== Long-chain-fatty-acid--CoA ligase (ACSL6) in Sus scrofa ==

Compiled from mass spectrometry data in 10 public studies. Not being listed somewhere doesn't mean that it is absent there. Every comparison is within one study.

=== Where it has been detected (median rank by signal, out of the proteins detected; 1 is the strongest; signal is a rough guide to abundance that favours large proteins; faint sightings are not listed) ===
* longissimus dorsi muscle — #580 of 5100 (1 study)
* sperm — #380 of 1700 (1 study)
* cerebral cortex — #660 of 4600 (1 study)
* caudate nucleus — #710 of 5100 (1 study)
* sperm — #440 of 1500 (2 studies, 370 to 510)
* lung upper lobe — #660 of 2900 (1 study)
* lung lower lobe — #740 of 3200 (1 study)
* granulosa cells — #1300 of 3700 (2 studies, 920 to 1800)
* pituitary gland — #3000 of 6400 (1 study)

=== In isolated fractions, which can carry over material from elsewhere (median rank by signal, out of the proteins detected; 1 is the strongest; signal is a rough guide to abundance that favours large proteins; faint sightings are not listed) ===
* liver, microsomes — #290 of 1800 (1 study)

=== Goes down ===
* longissimus dorsi muscle of large-body Lijiang pigs | 6 months vs 0 months old, large-body Lijiang pigs | 4.1× (n=3)
* longissimus dorsi muscle of small-body Lijiang pigs | 6 months vs 0 months old, small-body Lijiang pigs | 2.9× (n=3)